== Oryza sativa LOC_Os11g08300 Aldehyde dehydrogenase [Q53NG8] ==

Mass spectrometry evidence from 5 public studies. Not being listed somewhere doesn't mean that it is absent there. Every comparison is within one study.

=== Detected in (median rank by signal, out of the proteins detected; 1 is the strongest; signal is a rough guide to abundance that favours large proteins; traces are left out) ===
* leaf (Oryza sativa with Magnaporthe oryzae); rank 370 of 2300 (1 study)
* seedling; rank 610 of 4200 (1 study)
* shoot; rank 830 of 4300 (1 study)
* shoot (Oryza sativa with Rhizoctonia solani); rank 830 of 4300 (1 study)
* leaf; rank 1400 of 6200 (3 studies, 660 to 3900)

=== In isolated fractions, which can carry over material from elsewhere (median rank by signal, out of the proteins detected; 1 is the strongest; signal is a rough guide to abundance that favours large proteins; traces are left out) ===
* shoot, extracellular vesicles; rank 240 of 3900 (1 study)
* shoot, extracellular vesicles (Oryza sativa with Rhizoctonia solani); rank 230 of 3300 (1 study)